# Ezrin (EZR) in Homo sapiens (entries 1 to 259 of 1557)

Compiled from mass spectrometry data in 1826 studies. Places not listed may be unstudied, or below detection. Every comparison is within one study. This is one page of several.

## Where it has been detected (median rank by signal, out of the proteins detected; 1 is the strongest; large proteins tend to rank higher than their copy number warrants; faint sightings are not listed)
* EGI-1 cells | #11 of 5800 (1 study)
* low-grade serous ovarian cancer cells | #9 of 3400 (1 study)
* SKOV3-IP1 cells | #14 of 6300 (1 study)
* CHME3 cells | #11 of 3800 (1 study)
* colon cancer cells | #16 of 6100 (1 study)
* nasal epithelium ALI culture | #15 of 4300 (1 study)
* RMG-1 cells | #12 of 2500 (1 study)
* KM12L4a cells | #22 of 5600 (1 study)
* KM12SM cells | #26 of 6700 (1 study)
* nasal epithelium ALI culture (Homo sapiens with Severe acute respiratory syndrome coronavirus 2) | #21 of 4300 (1 study)
* HCT116 cells | #23 of 4900 (33 studies, middle half 15 to 44)
* OVCAR-8 cells | #27 of 6000 (3 studies, 24 to 76)
* low-grade serous ovarian carcinoma cell lines | #27 of 5500 (1 study)
* pancreatic cancer cell lines | #22 of 3500 (1 study)
* KM12C cells | #34 of 6800 (1 study)
* 3D intestinal model | #14 of 1100 (1 study)
* RERF-LC-KJ cells | #25 of 3300 (1 study)
* SNU-C5 cells | #40 of 8000 (1 study)
* renal proximal tubular epithelial cells | #39 of 7500 (1 study)
* renal proximal tubular epithelial cells (Homo sapiens with BK polyomavirus) | #39 of 7500 (1 study)
* SNU-C5 cells (Homo sapiens with Escherichia coli) | #43 of 9100 (1 study)
* Burkitt lymphoma tumor | #32 of 4900 (1 study)
* NCI-H1568 cells | #40 of 7200 (1 study)
* N/TERT keratinocytes | #33 of 4700 (1 study)
* OE33 cells | #33 of 4600 (2 studies, 19 to 47)
* luminal progenitor cells | #39 of 5800 (1 study)
* kidney tubules | #36 of 5000 (1 study)
* HaCaT cells (Homo sapiens with Human alphaherpesvirus 1) | #39 of 5800 (1 study)
* Calu-3 cells (Homo sapiens with Severe acute respiratory syndrome coronavirus 2) | #46 of 7400 (4 studies, 28 to 67)
* urothelial cells (Homo sapiens with BK polyomavirus) | #46 of 7500 (1 study)
* placenta barrier model | #45 of 7000 (1 study)
* oocytes | #24 of 1900 (1 study)
* A1847 cells | #38 of 4400 (1 study)
* urothelial cells | #52 of 7500 (1 study)
* Ishikawa cells | #44 of 5400 (2 studies, 28 to 61)
* HPAC cells | #30 of 2400 (3 studies, 26 to 40)
* KM12 cells | #46 of 5500 (2 studies, 8 to 83)
* HFFF2 cells (Homo sapiens with Human betaherpesvirus 5) | #51 of 6800 (1 study)
* trophoblast stem cells | #48 of 5200 (2 studies, 42 to 54)
* 3D intestinal model (Homo sapiens with Entamoeba histolytica) | #24 of 1200 (1 study)
* B cells | #37 of 2900 (3 studies, 36 to 160)
* HPAF-II cells | #36 of 2700 (3 studies, 29 to 44)
* VL-17A cells | #55 of 6100 (1 study)
* SW1990 cells | #62 of 7000 (1 study)
* SU.86.86 cells | #66 of 7900 (1 study)
* SK-HEP-1 cells | #46 of 3600 (1 study)
* BxPC-3 cells | #41 of 2800 (4 studies, 31 to 130)
* gastric cancer cell lines | #67 of 7500 (1 study)
* CFPAC-1 cells | #36 of 2200 (2 studies, 18 to 55)
* AGS cells | #57 of 5300 (3 studies, 54 to 140)
* upper respiratory tract swabs (Homo sapiens with Severe acute respiratory syndrome coronavirus 2) | #28 of 1200 (1 study)
* honeycomb cyst airway | #49 of 3500 (1 study)
* trophectoderm-like cells | #77 of 8600 (1 study)
* HFFF-TERT fibroblasts (Homo sapiens with Human betaherpesvirus 5) | #70 of 7000 (2 studies, 66 to 74)
* intestinal epithelial cell monolayers | #64 of 5500 (1 study)
* germinal vesicle oocytes | #68 of 6000 (1 study)
* HFFF2 cells | #73 of 6700 (1 study)
* Capan-2 cells | #44 of 2400 (3 studies, 29 to 70)
* ABC-1 cells | #53 of 3300 (1 study)
* SK-OV-3 cells | #58 of 3900 (5 studies, 24 to 130)
* iPSC-derived retinal pigment epithelium | #81 of 7600 (1 study)
* SCC61 cells | #54 of 3300 (1 study)
* ACHN cells | #55 of 3400 (1 study)
* MFM223 and MDA-MB-231 cells | #81 of 6900 (1 study)
* SNU-423 cells | #79 of 6600 (1 study)
* AsPC-1 cells | #62 of 4000 (3 studies, 29 to 65)
* Ramos cells | #66 of 4500 (5 studies, 25 to 150)
* PeTa cells | #60 of 3700 (1 study)
* choroid plexus organoids | #79 of 6300 (1 study)
* retinal pigment epithelium | #85 of 7100 (1 study)
* bronchial epithelial cells (Homo sapiens with Severe acute respiratory syndrome coronavirus 2) | #74 of 5400 (1 study)
* KMS-34 cells | #69 of 4700 (1 study)
* ARPE-19 cells | #82 of 6600 (2 studies, 71 to 93)
* WaGa cells (Homo sapiens with Merkel cell polyomavirus) | #66 of 4200 (1 study)
* Ewing sarcoma cells | #88 of 7300 (1 study)
* enteroids | #83 of 6300 (1 study)
* bronchial epithelial cells (Homo sapiens with Severe acute respiratory syndrome-related coronavirus) | #77 of 5400 (1 study)
* 1411H cells | #48 of 2100 (1 study)
* SUIT-2 cells | #50 of 2300 (2 studies, 40 to 61)
* hTERT RPE-1 cells | #90 of 7100 (3 studies, 38 to 190)
* HFFF-TERT fibroblasts (Homo sapiens with human cytomegalovirus) | #82 of 5800 (1 study)
* intestinal organoid monolayers (Homo sapiens with microbial community) | #86 of 6300 (1 study)
* LX-2 cells | #92 of 7300 (2 studies, 74 to 110)
* HFE145 cells | #53 of 2400 (1 study)
* KGN cells | #71 of 4100 (3 studies, 59 to 120)
* cultured cancer cells | #100 of 8300 (1 study)
* JSQ-3 cells | #64 of 3300 (1 study)
* induced hepatocytes | #86 of 5900 (1 study)
* ChiPS4 cells | #70 of 3900 (1 study)
* A431/CCKBR cells | #67 of 3500 (1 study)
* embryo | #39 of 1200 (1 study)
* naive B cells | #66 of 3300 (2 studies, 56 to 75)
* air-liquid interface bronchial epithelial cultures (Homo sapiens with Rhinovirus C) | #50 of 1900 (1 study)
* maternal-fetal contact region | #40 of 1200 (1 study)
* COR-L24 cells | #110 of 8500 (1 study)
* Calu-3 cells | #100 of 7400 (2 studies, 42 to 160)
* metastatic pancreatic ductal adenocarcinoma tumor | #98 of 7000 (1 study)
* 2-cell embryo | #93 of 6100 (1 study)
* lung airway cells | #46 of 1500 (1 study)
* SEM cells | #110 of 8100 (1 study)
* SeAx cells | #71 of 3500 (1 study)
* SiHa cells (Homo sapiens with Human papillomavirus type 16) | #76 of 3900 (1 study)
* urinary bladder | #48 of 1600 (1 study)
* BT-20 cells | #95 of 6000 (2 studies, 75 to 120)
* stem cell-derived cardiomyocyte aggregates | #78 of 4000 (1 study)
* ocular surface | #50 of 1600 (1 study)
* esophageal epithelium | #64 of 2500 (1 study)
* H441 cells | #110 of 7600 (3 studies, 49 to 140)
* A431 cells | #100 of 6200 (4 studies, 36 to 260)
* amnion | #60 of 2100 (1 study)
* small airway | #67 of 2600 (1 study)
* peripheral blood mononuclear cells | #100 of 5900 (5 studies, 64 to 470)
* GP2d cells | #100 of 6200 (1 study)
* B-ALL cells | #57 of 1800 (1 study)
* HCT-15 cells | #100 of 5900 (2 studies, 61 to 140)
* pancreatic duct-like organoids | #97 of 5200 (2 studies, 28 to 170)
* OE19 cells | #78 of 3200 (1 study)
* HFE cells | #56 of 1700 (1 study)
* RPE1 cells | #75 of 3000 (6 studies, 58 to 180)
* Merkel cell carcinoma xenograft tumor (Homo sapiens with Mus musculus) | #140 of 11000 (1 study)
* Caco-2 cells (Homo sapiens with Severe acute respiratory syndrome coronavirus 2) | #100 of 5100 (4 studies, 40 to 140)
* CHLA-266 cells | #74 of 2700 (1 study)
* kidney cortex | #79 of 3100 (3 studies, 69 to 190)
* bronchial epithelial cells | #86 of 3700 (3 studies, 54 to 140)
* regulatory T cells | #80 of 3100 (1 study)
* MUTZ-3 cells | #93 of 4200 (1 study)
* H226 cells | #81 of 3100 (1 study)
* induced regulatory T cells | #86 of 3500 (1 study)
* HCC1937 cells | #93 of 4100 (1 study)
* podocytes | #76 of 2700 (2 studies, 57 to 95)
* SQ20B cells | #84 of 3200 (1 study)
* PL45 cells | #75 of 2500 (1 study)
* Caco-2 cells | #100 of 4500 (7 studies, 35 to 440)
* SW620 cells | #110 of 5000 (6 studies, 47 to 260)
* pancreatic ductal adenocarcinoma xenograft (Homo sapiens with Mus musculus) | #81 of 2800 (1 study)
* mammary epithelial and breast cancer cell lines | #100 of 4300 (1 study)
* patient-derived tumoroids | #130 of 6600 (1 study)
* BPH1 cells | #62 of 1600 (1 study)
* DU145 cells | #120 of 6200 (2 studies, 110 to 130)
* MIA PaCa-2 cells | #110 of 5000 (12 studies, middle half 87 to 150)
* OECM-1 cells | #130 of 6700 (1 study)
* chorionic villi | #53 of 1100 (2 studies, 21 to 85)
* iPS cells | #91 of 3400 (5 studies, 74 to 330)
* ovarian clear cell carcinoma cells | #120 of 6100 (1 study)
* BeWo b30 cells | #100 of 4000 (1 study)
* fibroblasts (Homo sapiens with Murine respirovirus) | #140 of 7300 (1 study)
* stem cell-derived cerebral organoids | #120 of 5600 (1 study)
* limbal epithelial stem cells | #100 of 4100 (1 study)
* T47D cells | #100 of 4300 (8 studies, middle half 88 to 120)
* activated CD4+ T cells | #95 of 3400 (1 study)
* CD4+ CAR-T cells | #120 of 5100 (1 study)
* SaOS-2 cells | #120 of 5400 (2 studies, 43 to 200)
* pancreatic β-like cell spheroids | #80 of 2400 (1 study)
* LS180 cells | #170 of 11000 (1 study)
* breast cell lines | #80 of 2300 (1 study)
* lung adenocarcinoma cells | #130 of 5600 (3 studies, 71 to 220)
* giant cell tumor of bone cells | #140 of 7000 (1 study)
* endometrial organoids | #55 of 1100 (1 study)
* MOLT-4 cells | #130 of 5600 (2 studies, 90 to 160)
* SiHa cells | #65 of 1400 (1 study)
* DLD-1 cells | #110 of 3800 (9 studies, middle half 73 to 170)
* terminal ileum | #67 of 1500 (1 study)
* placental villi | #98 of 3200 (1 study)
* A549 cells (Homo sapiens with Human adenovirus C serotype 5) | #130 of 5600 (1 study)
* CaOV3 cells | #120 of 5000 (1 study)
* iPSC-derived astrocytes (Homo sapiens with JC polyomavirus) | #150 of 7600 (1 study)
* HPNE cells | #90 of 2600 (2 studies, 84 to 95)
* TIG-3 cells | #140 of 6700 (1 study)
* adrenal gland | #140 of 6300 (3 studies, 51 to 190)
* ascending colon | #84 of 2300 (1 study)
* fibroblasts (Homo sapiens with Human betaherpesvirus 5) | #150 of 6900 (1 study)
* MDA-MB-415 cells | #110 of 4000 (1 study)
* placental villi (Homo sapiens with Zika virus) | #100 of 3200 (1 study)
* LUHMES cells | #120 of 4700 (2 studies, 120 to 130)
* A549 cells (Homo sapiens with Influenza B virus) | #130 of 5300 (1 study)
* CD4+CCR6+ T cells | #130 of 5000 (1 study)
* 1321N1 cells | #190 of 11000 (1 study)
* PSN1 cells | #170 of 8900 (1 study)
* HK-2 cells (Homo sapiens with Severe acute respiratory syndrome coronavirus 2) | #120 of 4300 (1 study)
* SD-1 cells | #140 of 5700 (1 study)
* memory T cells | #140 of 5500 (1 study)
* uterine fluid | #91 of 2400 (1 study)
* placenta | #74 of 1600 (3 studies, 56 to 170)
* kidney tubular epithelial cells | #180 of 9200 (1 study)
* HLE-B3 cells | #130 of 4600 (1 study)
* RS4;11 cells | #140 of 5800 (1 study)
* A549 cells | #150 of 6200 (32 studies, middle half 95 to 210)
* hepatic progenitor cells | #110 of 3400 (1 study)
* LGG275 astrocytoma cells | #140 of 5300 (1 study)
* SW48 cells | #110 of 3400 (1 study)
* esophagus | #100 of 2800 (6 studies, 49 to 160)
* BLM cells | #170 of 7700 (1 study)
* A549 cells (Homo sapiens with Simian adenovirus Y25 with Severe acute respiratory syndrome coronavirus 2) | #150 of 6400 (1 study)
* glioma stem cells | #160 of 7000 (3 studies, 21 to 460)
* blastocyst | #150 of 5800 (1 study)
* colorectal cancer organoids | #130 of 4600 (4 studies, 91 to 190)
* RC-K8 cells | #170 of 7800 (1 study)
* H9 embryonic stem cells | #130 of 4600 (1 study)
* epidermal keratinocytes | #110 of 2900 (3 studies, 98 to 360)
* pancreatic neuroendocrine neoplasm | #170 of 7000 (1 study)
* Mast97 cells | #190 of 8700 (1 study)
* U251 cells | #150 of 5400 (3 studies, 130 to 230)
* ovarian carcinoma | #130 of 4400 (1 study)
* kidney | #110 of 2700 (10 studies, middle half 74 to 140)
* alveolar type 2 epithelial cells | #100 of 2600 (1 study)
* astrocytes | #130 of 4000 (3 studies, 88 to 160)
* cerebral organoids | #150 of 5400 (9 studies, middle half 110 to 350)
* tear fluid and conjunctival cells | #68 of 1100 (1 study)
* H1688 cells | #96 of 2200 (1 study)
* colon goblet cells | #170 of 6800 (1 study)
* tear fluid | #94 of 2100 (8 studies, middle half 80 to 120)
* Caki-1 cells | #98 of 2200 (3 studies, 62 to 380)
* tubulointerstitium | #75 of 1300 (1 study)
* C3A cells | #120 of 3400 (1 study)
* tumor | #170 of 6200 (1 study)
* organotypic epidermis | #180 of 6700 (1 study)
* right atrium | #160 of 5200 (2 studies, 77 to 240)
* SK-BR-3 cells | #160 of 5600 (3 studies, 110 to 180)
* lymphoblastoid cells | #130 of 3600 (2 studies)
* fibroblasts (Homo sapiens with human cytomegalovirus) | #180 of 6600 (1 study)
* SW480 cells | #180 of 6500 (9 studies, middle half 100 to 210)
* chronic lymphocytic leukemia cells | #140 of 3800 (3 studies, 51 to 200)
* ileum | #130 of 3500 (1 study)
* kidney tubulointerstitium | #180 of 6800 (1 study)
* A549 cells (Homo sapiens with Influenza A virus) | #190 of 7100 (4 studies, 37 to 260)
* ReN-derived astrocytes | #110 of 2300 (1 study)
* pancreatic ductal adenocarcinoma cells | #85 of 1400 (1 study)
* ventricular zone | #110 of 2600 (1 study)
* VM-Cub-1 cells | #110 of 2400 (1 study)
* CD3+ T cells | #130 of 3100 (1 study)
* neuroepithelial stem cells | #130 of 3200 (1 study)
* conventional CD4+ T cells | #120 of 3000 (1 study)
* Hs 766T cells | #110 of 2400 (2 studies, 86 to 140)
* epithelium overlying fibroblastic foci | #120 of 2500 (1 study)
* hCMEC/D3 cells | #170 of 5500 (2 studies, 120 to 220)
* LN-18 cells | #110 of 2300 (1 study)
* NALM-6 cells | #210 of 8100 (1 study)
* hepatocyte-like cells | #130 of 3300 (1 study)
* SCaBER cells | #170 of 5400 (1 study)
* U1 cells (Homo sapiens with Human immunodeficiency virus 1) | #190 of 6400 (1 study)
* mesangial cells | #190 of 6800 (1 study)
* astrocytes (Homo sapiens with Severe acute respiratory syndrome coronavirus 2) | #180 of 5600 (1 study)
* keratinocytes | #150 of 4100 (6 studies, 32 to 200)
* AC16 cells | #190 of 6500 (2 studies, 26 to 360)
* MDA-MB-468 cells | #180 of 5600 (5 studies, 83 to 200)
* induced pluripotent stem cells | #200 of 7000 (20 studies, middle half 120 to 280)
* OVCAR-3 cells | #200 of 7300 (3 studies, 45 to 400)
* NUGC cells | #110 of 2200 (1 study)
* HPDE cells | #120 of 2500 (1 study)
* OCI-Ly1 cells | #210 of 7900 (1 study)
* hESC-derived organoids | #200 of 7200 (1 study)
* differentiated neurons | #140 of 3200 (1 study)
* N/TERT-1 keratinocytes | #200 of 6900 (1 study)
* RPTEC/TERT1 cells | #140 of 3300 (2 studies, 66 to 210)
* CHP-212 cells | #110 of 1900 (1 study)
* gastric tumor tissue | #94 of 1500 (1 study)
* A549-hACE2 cells (Homo sapiens with Severe acute respiratory syndrome coronavirus 2) | #200 of 6700 (1 study)
* transplanted colon organoids | #170 of 4700 (1 study)
* KYSE-270 cells | #220 of 8300 (1 study)